# glo1 Lactoylglutathione lyase, Salmo salar [B5DFZ9]

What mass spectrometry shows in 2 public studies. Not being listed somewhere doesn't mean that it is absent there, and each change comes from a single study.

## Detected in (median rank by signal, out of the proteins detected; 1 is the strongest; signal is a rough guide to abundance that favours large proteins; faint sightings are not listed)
foodcrust: #52 of 190 (1 study)
medulla oblongata: #1200 of 9100 (1 study)
optic tectum: #1300 of 9400 (1 study)
cerebellum: #1400 of 9300 (1 study)
telencephalon: #1400 of 9700 (1 study)
pituitary gland: #1400 of 9400 (1 study)